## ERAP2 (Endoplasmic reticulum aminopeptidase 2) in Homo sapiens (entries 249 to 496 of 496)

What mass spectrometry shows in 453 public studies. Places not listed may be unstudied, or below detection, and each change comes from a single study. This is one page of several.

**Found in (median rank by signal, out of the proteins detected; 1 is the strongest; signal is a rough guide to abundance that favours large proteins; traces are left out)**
- mesenchymal stem cells	#3100 of 6900 (2 studies, 1700 to 4500)
- EBC-1 cells	#3100 of 7100 (1 study)
- HGEK-16 gingival keratinocytes	#2100 of 3100 (1 study)
- circulating osteoprogenitor cells	#2000 of 2900 (1 study)
- HFFF2 cells (Homo sapiens with Human betaherpesvirus 5)	#3100 of 6800 (1 study)
- SK-N-SH cells (Homo sapiens with Japanese encephalitis virus)	#2100 of 3200 (1 study)
- MDA-MB-415 cells	#2400 of 4000 (1 study)
- MV4-11 cells	#3200 of 7400 (1 study)
- colorectal tumor	#3000 of 6100 (3 studies, 1900 to 4400)
- HGEK-16 gingival keratinocytes (Homo sapiens with Aggregatibacter aphrophilus with Aggregatibacter actinomycetemcomitans)	#2200 of 3300 (1 study)
- OV231 cells	#3200 of 7200 (1 study)
- thyroid gland	#2400 of 4000 (1 study)
- OPM-2 cells	#3400 of 8100 (1 study)
- HepG2 cells	#3300 of 7700 (13 studies, middle half 2800 to 4500)
- pancreas	#3000 of 6400 (2 studies, 2600 to 3500)
- right atrial appendage	#2400 of 3900 (1 study)
- ovarian tumor	#3300 of 7300 (3 studies, 2100 to 4300)
- skin-derived mast cells	#2500 of 4100 (1 study)
- skeletal muscle myotubes	#2200 of 3300 (1 study)
- skin fibroblasts	#2500 of 4300 (4 studies, 2400 to 4800)
- gastric cancer cell lines	#3400 of 7500 (1 study)
- Caki-2 cells	#2200 of 3300 (1 study)
- colon goblet cells	#3200 of 6800 (1 study)
- skin organoid epidermis	#3300 of 7100 (1 study)
- iPSC-derived endothelial cells	#3200 of 6700 (1 study)
- KM12C cells	#3300 of 6800 (1 study)
- HPB-ALL cells	#2300 of 3200 (1 study)
- KG-1a cells	#3100 of 6000 (1 study)
- DLD-1 cells	#3500 of 7800 (4 studies, 1900 to 4400)
- subcutaneous adipose tissue	#2500 of 3900 (3 studies, 640 to 2900)
- U251 cells	#3000 of 5400 (3 studies, 1700 to 4400)
- enteroids	#3200 of 6300 (1 study)
- PLB-985 cells	#3100 of 5900 (1 study)
- PC-3 cells	#3400 of 6900 (5 studies, 1600 to 4300)
- colon	#2800 of 4800 (3 studies, 1400 to 3800)
- adrenal gland	#3400 of 6900 (2 studies, 2500 to 4300)
- COR-L24 cells	#3800 of 8500 (1 study)
- iPSC-derived macrophages	#2500 of 3700 (1 study)
- kidney	#2600 of 3900 (3 studies, 1400 to 3600)
- bone marrow mesenchymal stromal cells	#3200 of 5800 (1 study)
- NCI-H2030 cells	#3100 of 5600 (2 studies, 2800 to 3400)
- intestinal epithelial cell monolayers	#3100 of 5500 (1 study)
- neutrophils	#3000 of 5000 (1 study)
- SK-MEL-2 cells	#3400 of 6600 (1 study)
- breast	#3600 of 7300 (1 study)
- HK-2 cells (Homo sapiens with Severe acute respiratory syndrome coronavirus 2)	#2800 of 4300 (1 study)
- LGG275 astrocytoma cells	#3100 of 5300 (1 study)
- ML-2 cells	#3300 of 5800 (1 study)
- IGROV1 cells	#3100 of 5200 (1 study)
- HCC1937 cells	#2800 of 4100 (1 study)
- endometrium	#2700 of 4000 (1 study)
- EOL-1 cells	#3400 of 5900 (1 study)
- intestinal organoid monolayers (Homo sapiens with microbial community)	#3500 of 6300 (1 study)
- PEO1 cells	#3500 of 6300 (1 study)
- carotid atherosclerotic plaque	#3000 of 4400 (1 study)
- MDA-MB-231 cells	#3400 of 5700 (3 studies, 2000 to 4800)
- skin tumor	#3600 of 6500 (1 study)
- urinary bladder	#3000 of 4600 (1 study)
- OVSAHO cells	#3200 of 5000 (1 study)
- IMR-90 cells	#3900 of 7500 (1 study)
- cancer cell lines	#3700 of 6600 (1 study)
- Kasumi-1 cells	#3300 of 5000 (2 studies, 2600 to 4000)
- interventricular septum	#3400 of 5400 (1 study)
- HEK293 cells	#3900 of 7200 (8 studies, middle half 3700 to 4400)
- prostate cancer organoids	#3900 of 7100 (1 study)
- RKO cells	#4000 of 7300 (3 studies, 2700 to 4600)
- AGS cells	#3400 of 5300 (3 studies, 3200 to 4200)
- bile duct	#3200 of 4600 (1 study)
- NCI-H1975 cells	#3500 of 5500 (2 studies, 2100 to 5000)
- fibroblasts (Homo sapiens with human cytomegalovirus)	#3900 of 6600 (1 study)
- MM6 cells	#3700 of 5900 (1 study)
- MOLM-13 cells	#4200 of 7600 (2 studies, 3800 to 4600)
- differentiated neural progenitor cells	#3700 of 5900 (1 study)
- MIA PaCa-2 cells	#4100 of 7000 (1 study)
- cerebral organoids	#3800 of 6100 (1 study)
- iPSC-derived microglia	#3900 of 6500 (1 study)
- MEL202 R625G-DEG cells	#4400 of 7900 (1 study)
- SEM cells	#4500 of 8100 (1 study)
- Mono-Mac-6 cells	#3900 of 6000 (1 study)
- liver spheroids	#3900 of 5900 (1 study)
- right atrium	#3700 of 5300 (1 study)
- vertebra bone marrow	#3800 of 5400 (1 study)
- jejunal enteroids	#4200 of 6700 (1 study)
- VL-17A cells	#4100 of 6100 (1 study)
- kidney tubulointerstitium	#4300 of 6800 (1 study)
- myocardium	#4100 of 6000 (1 study)
- 1321N1 cells	#5500 of 11000 (1 study)
- K562 cells	#4800 of 8100 (1 study)
- Flp-In T-REx 293 cells	#4900 of 8300 (1 study)
- SK-MEL-28 cells	#5800 of 11000 (1 study)
- VCaP cells	#4700 of 7100 (1 study)
- PANC-1 cells	#4900 of 7800 (3 studies, 2400 to 5600)
- BJ-5ta cells	#4500 of 6400 (1 study)
- T-REx-293 cells	#5500 of 8900 (1 study)
- HEK293 Flp-In cells	#5600 of 8400 (1 study)
- MDA-MB-468 cells	#6700 of 11000 (1 study)
- Merkel cell carcinoma xenograft tumor (Homo sapiens with Mus musculus)	#6900 of 11000 (1 study)

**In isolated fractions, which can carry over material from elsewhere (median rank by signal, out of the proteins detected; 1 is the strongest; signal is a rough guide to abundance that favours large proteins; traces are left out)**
- H2228 cells, culture medium	#100 of 1300 (1 study)
- SUP-B15 cells, cell surface	#230 of 2300 (1 study)
- ARH-77 cells, cell surface	#240 of 2500 (1 study)
- SUIT-2 cells, culture medium	#230 of 1900 (1 study)
- plasma cells, cell surface	#340 of 3500 (1 study)
- myeloma cell lines, cell surface	#170 of 850 (1 study)
- RPMI 8226 cells, cell surface	#330 of 2900 (2 studies, 190 to 460)
- EBV B lymphoblastoid cells, cell surface	#340 of 2700 (1 study)
- blood serum, depleted of abundant proteins	#250 of 1100 (1 study)
- L363 cells, cell surface	#420 of 3000 (1 study)
- glioblastoma cells, mitochondria-associated membranes	#830 of 7500 (1 study)
- DOK cells, migrasomes	#460 of 2300 (1 study)
- blood plasma, depleted of abundant proteins	#500 of 2600 (2 studies, 480 to 510)
- N/TERT keratinocytes, cell surface	#540 of 2800 (1 study)
- AMO-1 cells, cell surface	#520 of 2600 (3 studies, 500 to 960)
- BV-173 cells, cell surface	#570 of 2500 (1 study)
- REH cells, cell surface	#550 of 2300 (1 study)
- pancreatic cancer cell lines, culture medium	#490 of 1800 (1 study)
- umbilical vein endothelial cells, mitochondria (Homo sapiens with Acinetobacter baumannii)	#590 of 2600 (1 study)
- fibroblasts, culture medium	#500 of 1700 (1 study)
- TOM-1 cells, cell surface	#590 of 2300 (1 study)
- BEL-1 cells, cell surface	#600 of 2300 (1 study)
- pancreatic cancer cell lines, cell surface	#810 of 3600 (1 study)
- HNSCC cell lines, culture medium	#740 of 3000 (1 study)
- LS1034 cells, culture medium	#1000 of 5700 (1 study)
- fibroblasts, organelles (Homo sapiens with Murine respirovirus)	#1100 of 6700 (1 study)
- SEM cells, cell surface	#690 of 2400 (1 study)
- MM.1S cells, cell surface	#770 of 2900 (1 study)
- fibroblasts, organelles	#1200 of 6700 (1 study)
- colorectal cancer cell lines, culture medium	#1100 of 4100 (1 study)
- fibroblasts, nucleus (Homo sapiens with Murine respirovirus)	#1500 of 6600 (1 study)
- fibroblasts, nucleus	#1600 of 6600 (1 study)
- PC-3 cells, membranes	#1400 of 4600 (1 study)

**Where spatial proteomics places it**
- nucleus (UniProt gives endoplasmic reticulum)	NCI-H1975 cells, NCI-H2009 cells, NCI-H727 cells
- endoplasmic reticulum lumen	HEK293 cells

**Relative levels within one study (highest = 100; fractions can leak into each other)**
- HBMEC/ciB cells crude membranes 100, HBMEC/ciB cells plasma membrane 71, hCMEC/D3 cells crude membranes 66, hCMEC/D3 cells plasma membrane 43
- HCC70 cells 100, HCC1187 cells 87, HCC1937 cells 60, HCC1569 cells 29, down to LCC2 cells 11
- SUM149PT cells 100, MDA-MB-157 cells 57, HCC38 cells 54, T47D cells 25, down to MCF7 cells 13
- SUP-B15 cells cell surface 100, EBV B lymphoblastoid cells cell surface 60, BV-173 cells cell surface 31, TOM-1 cells cell surface 31, down to RS4;11 cells cell surface 13
- HL-60 cells 100, SD-1 cells 60, ME-1 cells 48, PL-21 cells 44, down to OCI-AML3 cells 2
- TALL-104 cells 100, P12-ICHIKAWA cells 55, MOLT-4 cells 54, COG-LL-394h cells 52, down to MHH-CALL-2 cells 7
- SU.86.86 cells 100, TT cells 50, COR-L24 cells 23
- fractions of trophectoderm stem cells: nanovesicles 100, whole 47, extracellular vesicles 15
- Jurkat cells 100, CAL-33 cells 82, SK-N-AS cells 10, HEK293T cells 7
- SNU-387 cells 100, HLF cells 14, PH5CH hepatocytes 10, HLE cells 7, down to Hep3B cells 1
- LPS141 cells 100, SK-MEL-2 cells 90, Jurkat cells 54, NCI-H1975 cells 42, down to SK-MEL-147 cells 23
- colorectal cancer cell lines culture medium 100, cancer-associated fibroblasts culture medium 63, lung cancer cell lines culture medium 38, pancreatic cancer cell lines culture medium 35
- SW1990 cells 100, PANC-1 cells 28, AsPC-1 cells 1
- GAMG cells 100, Jurkat cells 54, RKO cells 5, HepG2 cells 4, down to HEK293 cells 1
- SNU-387 cells 100, PH5CH-LTm cells 17, PH5CM-LTb1 cells 14, HLF cells 13, down to Hep3B cells 1
- astrocytes membranes 100, GIN31 cells membranes 77
- SK-OV-3 cells 100, JHOC-5 cells 66, A2780 cells 35, IGROV1 cells 23, down to OVSAHO cells 20

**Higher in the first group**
- human stem cell-derived lung alveolar type II epithelial cells; nsp15 H235A EndoU mutant vs wild-type SARS-CoV-2 (72 h): 1.6× (n=3)
- immortalized fetal human astrocytes (SV40); interferon-gamma vs untreated: 1.9× (n=3)
- cultured human brain endothelial cells; interferon gamma vs untreated: 2.3× (n=3)
- human Calu-3 lung adenocarcinoma cells; ancestral SARS-CoV-2 (3 days) vs not infected: 1.3× (n=3)
- human Calu-3 lung adenocarcinoma cells; ancestral SARS-CoV-2 (7 days) vs UV-inactivated ancestral virus: 1.4× (n=3)
- human Calu-3 lung adenocarcinoma cells; ancestral SARS-CoV-2 (7 days) vs not infected: 1.5× (n=3)
- human Calu-3 lung adenocarcinoma cells; alpha variant SARS-CoV-2 (7 days) vs not infected: 1.6× (n=3)
- chronically stimulated human primary CD8+ T cells expanded in culture; TWS119 (7 µmol/L) vs DMSO: 1.7× (n=3)
- primary chronic lymphocytic leukemia B cells from peripheral blood of patients, cultured ex vivo; 96 h after BCR stimulation vs before stimulation: 1.9× (n=6)
- colorectal cancer patient-derived organoid cells expanded in culture; interferon gamma (600 ng/ml, 48 h) vs DMSO vehicle control: 2.3× (n=3)
- conditioned medium of human DiFi colorectal cancer cells; 3D bioreactor vs 2D plate culture, exomeres: quantified only in Exomere 3D (n=3)
- conditioned medium of human DiFi colorectal cancer cells; 3D bioreactor vs 2D plate culture, supermeres: 11× (n=3)
- human GSC456 glioblastoma stem cells; YRDC knockdown vs control knockdown, both in high threonine medium: 1.4× (n=4)
- human HEK293 cells; COX6B1 knockout vs wild type: 2.4× (n=3)
- human HEK293 cells; AOX expression in COX6B1 knockout vs COX6B1 knockout: 1.5× (n=3)
- human HEK293 cells; ATP5F1B knockout vs wild type: 4× (n=3)
- human HEK293 cells; SDHA knockout vs control: 2× (n=3)
- human HEK293T cells; chronic heat stress 39 °C for 4 days vs 37 °C, wild type: 2.2× (n=3)
- human HEK293T cells; chronic heat stress 39 °C for 4 days vs 37 °C, Hsp90β knockout: 2.1× (n=3)
- human HFF-1 foreskin fibroblasts; HCMV infection (48 h) vs mock, in wild-type cells: 1.7× (n=4)
- human HFF-1 foreskin fibroblasts; HCMV infection (48 h) vs mock, in ZAP knockout cells: 1.6× (n=4)
- human HL-60 acute myeloid leukemia cells; venetoclax-azacitidine resistant subline vs parental: 3.1× (n=4)
- human HMC3 microglial cells; Torin2 (24 h) vs DMSO: 1.9× (n=3)
- human HT-1080 fibrosarcoma cells; miR-940 overexpression vs control pre-miR transfection: 1.6× (n=4)
- human HT-1080 cells; PSTK knockout vs wild type: 4.8× (n=5)
- human HT-1080 cells; PSTK knockout vs wild type, both treated with BSO: 3.4× (n=5)
- NP-40-insoluble fraction of human IMR90 lung fibroblasts; replicative senescent vs proliferative: 3× (n=4)
- NP-40-insoluble fraction of human IMR90 lung fibroblasts; replicative senescent vs proliferative, both ATP-supplemented: 2.4× (n=4)
- NP-40-soluble fraction of human IMR90 lung fibroblasts; replicative senescent vs proliferative: 2× (n=4)
- NP-40-soluble fraction of human IMR90 lung fibroblasts; replicative senescent vs proliferative, both ATP-supplemented: 2.2× (n=4)
- total lysate of human IMR90 lung fibroblasts; replicative senescent vs proliferative: 1.9× (n=4)
- human IMR90 lung fibroblasts; replicative senescent vs proliferative cells: 2× (n=4)
- human IMR90 lung fibroblasts; replicative senescence vs proliferative cells: 2.1× (n=4)
- human IMR90 lung fibroblasts; replicative senescence vs proliferative: 2.3× (n=4)
- human IMR90 lung fibroblasts; replicative senescence vs proliferative, both treated with 8 uM Bortezomib for 4 h: 2.2× (n=4)
- induced hepatocytes differentiated from human iPSCs in culture vs human induced pluripotent stem cells; induced hepatocytes vs iPSCs, both control: quantified only in iHep control (n=5)
- human hiPSC-derived Ngn2-induced neurons vs human hiPSCs; Ngn2-induced neurons (18 days) vs hiPSCs: 4.1× (n=2)
- human induced pluripotent stem cells differentiated into keratinocytes in culture; day 17 of differentiation vs day 0: 1.6× (n=5)
- human induced pluripotent stem cells differentiated into keratinocytes in culture; passage 0 vs day 17 of differentiation: 3.1× (n=5)
- human jejunal enteroids derived from adult stem cells; basal-out suspension culture vs Matrigel culture, both in differentiation medium for 6 days: 3.5× (n=4)
- human jejunal enteroids derived from adult stem cells; apical-out suspension culture vs Matrigel culture, both in differentiation medium for 6 days: 4.4× (n=4)
- human JeKo-1 mantle cell lymphoma cells with CRISPR activation; CTL019 CAR-T cells (3 days) vs no CAR-T cells, non-targeting control: 2.1× (n=3)
- monocyte-derived myeloid cells from healthy human blood donors vs monocytes from healthy human blood donors; M1 macrophages vs monocytes: 7.7× (n=3)
- human MM.1S multiple myeloma cells; E14 (1 µM, 18 h) vs DMSO: 1.7× (n=4)
- primary human myotubes differentiated in culture from skeletal muscle myoblasts in serum-free medium; IGF1 supplementation vs none, day 3 of differentiation: 1.5× (n=4)
- conditioned medium of immortalized Duchenne muscular dystrophy human myotubes; TGFb1 (20 ng/ml, 5 h) vs untreated, both with control siRNA: 4.6× (n=3)
- conditioned medium of immortalized Duchenne muscular dystrophy human myotubes; TGFb1 (20 ng/ml, 5 h) vs untreated, both with SETDB1 knockdown: 3.2× (n=3)
- human NCI-H1944 lung adenocarcinoma cells; IFN-γ (24 h) vs no IFN-γ, both with PTP4A1 siRNA: 1.6× (n=3)
- human NCI-H1944 lung adenocarcinoma cells; IFN-γ (48 h) vs no IFN-γ, both with PTP4A1 siRNA: 1.5× (n=3)
- human PANC-1 pancreatic cancer cells; RMC-7977 (168 h) vs DMSO: 1.8× (n=3)
- human pancreatic ductal adenocarcinoma cells; sotorasib (3 days) vs DMSO: 1.5× (n=3)
- human pancreatic ductal adenocarcinoma cells; sotorasib (5 days) vs DMSO: 1.7× (n=3)
- human PC-3 prostate cancer cells; long-term zinc treatment vs untreated: 1.6× (n=3)
- human ReNcell neural stem cells differentiated into neurons; day 8 vs day 0 of neuronal induction, 2D culture: 1.9× (n=2)
- human ReNcell neural stem cells differentiated into neurons; day 18 vs day 0 of neuronal induction, 2D culture: 1.8× (n=2)
- human ReNcell neural stem cells differentiated into neurons; day 8 vs day 0 of neuronal induction, 3D culture: 1.7× (n=2)
- human ReNcell neural stem cells differentiated into neurons; day 18 vs day 0 of neuronal induction, 3D culture: 2× (n=2)
- human SH-SY5Y neuroblastoma cells; differentiation for 10 days vs undifferentiated, wild type: 2.9× (n=3)
- human SK-HEP-1 hepatocellular carcinoma cells; 3D culture vs 2D culture: 1.6× (n=4)
- human T-5H-FC#1 myxoid liposarcoma model cells transduced with lentiviral shRNA, grown as adherent monolayer cultures; GPX1 shRNA knockdown vs non-targeting control shRNA: 1.8× (n=3)
- human TOV-112D ovarian cancer cells treated with transfection reagent; tRNALeu(TAA) transfection vs no tRNA, both with 100 nM camptothecin: 3× (n=3)
- human U251 glioblastoma cells under continuous temozolomide treatment; temozolomide for 6 days vs untreated: 1.8× (n=5)
- human U251 glioblastoma cells under continuous temozolomide treatment; temozolomide for 10 days vs untreated: 1.7× (n=5)
- human U251 glioblastoma cells under continuous temozolomide treatment; temozolomide for 13 days vs untreated: 1.6× (n=5)
- human U251 glioblastoma cells under continuous temozolomide treatment; temozolomide for 21 days vs untreated: 1.8× (n=5)

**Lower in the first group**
- secreted proteins in conditioned medium of cultured human cells; STM METTL3 inhibitor vs DMSO: 1.5× (n=4)
- human induced pluripotent stem cells 201B7 vs human dermal fibroblasts HDF1388 in culture; iPSC 201B7 vs parental dermal fibroblasts: quantified only in Fibroblasts (n=3)
- human K029A melanoma cells; chronic BRAF-inhibitor resistant vs parental, both DMSO-treated: 15× (n=3)
- immortalized human KM155C25 skeletal muscle satellite cells; differentiation day 3 (72 h) vs proliferating myoblasts (day -1): 1.5× (n=3)
- immortalized human KM155C25 skeletal muscle satellite cells; differentiation day 4 (96 h) vs proliferating myoblasts (day -1): 1.6× (n=3)
- human LNCaP prostate cancer cells vs human RWPE-1 benign prostate epithelial cells; LNCaP prostate cancer cells vs benign RWPE-1 cells, both in MEM: quantified only in RWPE-1 MEM (n=3)
- serum-free culture medium of human MDA-MB-231 breast cancer cells; palbociclib (7 days) vs DMSO: 1.3× (n=3)
- human MDA-MB-435 cells; CPYPP (10 µM, 24 h) vs untreated: 1.7× (n=2)
- human OE33 oesophageal adenocarcinoma cells; radioresistant OE33R vs parental radiosensitive OE33P: 1.9× (n=4)
- human PC3 prostate cancer cells vs human RWPE-1 benign prostate epithelial cells; PC3 prostate cancer cells vs benign RWPE-1 cells, both in MEM: 3× (n=3)
- human RWPE-1 benign prostate epithelial cells; KSFM vs MEM culture medium in RWPE-1 cells: 1.5× (n=3)
- sonicate fluid from arthroplasty components removed at revision surgery from people; periprosthetic joint infection vs non-infectious arthroplasty failure: 2.3× (n=24)
- human SUM159 breast cancer cells; MZ1-resistant vs parental: 1.8× (n=4)
- postoperative abdominal drain fluid from patients after pancreatic surgery; postoperative leakage vs no leakage, day 3 after surgery: 1.7× (n=14)
- in vitro stimulated primary human T cells; chronic vs acute stimulation at day 6: 2.1× (n=3)
- in vitro stimulated primary human T cells; chronic vs acute stimulation at day 8: 2.8× (n=3)
- tissue-engineered human veins; reconditioning with whole blood vs decellularized: 1.5× (n=15)

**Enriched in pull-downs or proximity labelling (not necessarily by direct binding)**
- streptavidin pull-downs of biotinylated proteins from human HEK293 T-REx cells expressing miniTurboID-V5; PRICKLE2 miniTurboID vs miniTurboID alone: 3.1× (n=5)
- KMT2A-rearranged B-cell precursor acute lymphoblastic leukemia patient-derived xenograft cells isolated from spleens of NSG mice; surface biotinylation pull-down vs non-biotinylated control: 4.1× (n=11)
- streptavidin pull-downs from human RCC4 clear cell renal carcinoma cells expressing TurboID fusions; HILPDA-TurboID pull-down vs NES-TurboID pull-down: 5.8× (n=2)

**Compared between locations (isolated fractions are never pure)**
- archival FFPE triple-negative breast cancer tissue, laser-microdissected cellular neighborhoods; immune-enriched vs tumor-enriched cellular neighborhood: 3× higher (n=4)
- Homo sapiens CD4+ T cells; membrane/organelle fraction vs cytosol, resting cells: 2.5× higher (n=3)
- cortical brain tissue of healthy adult humans; isolated cerebral vessels vs bulk cortical tissue: 41× higher (n=4)
- conditioned medium of human DiFi colorectal cancer cells; exomeres vs extracellular vesicle pellet, 3D culture: 12× higher (n=3)
- conditioned medium of human DiFi colorectal cancer cells; supermeres vs extracellular vesicle pellet, 3D culture: 18× higher (n=3)
- laser-capture microdissected formalin-fixed lung tissue from humans; fibroblastic foci vs IPF alveoli: 2.8× lower (n=12)
- Homo sapiens plasma membrane; HBMEC/ciB vs hCMEC/D3 plasma membrane: 1.7× higher (n=3)
- Homo sapiens hCMEC/D3 cells; plasma membrane vs crude membrane in hCMEC/D3 cells: 1.6× lower (n=3)
- Homo sapiens; immortalized HCMEC/D3 cells vs primary HBMVEC: 2× lower (n=3)
- Homo sapiens; HepG2 cells vs PH5CH hepatocytes: 2.2× lower (n=3)
- Homo sapiens; ductal organoids vs exocrine tissue: 3.1× lower (n=2)
- Homo sapiens cell surface; RS4;11 B-ALL cells vs EBV B lymphoblastoid cells: 4.2× lower (n=3)
- Homo sapiens trophectoderm stem cells; extracellular vesicles vs whole cell lysate: 2.9× lower (n=6)
- Homo sapiens; visceral vs subcutaneous adipose tissue: 1.5× lower (n=32)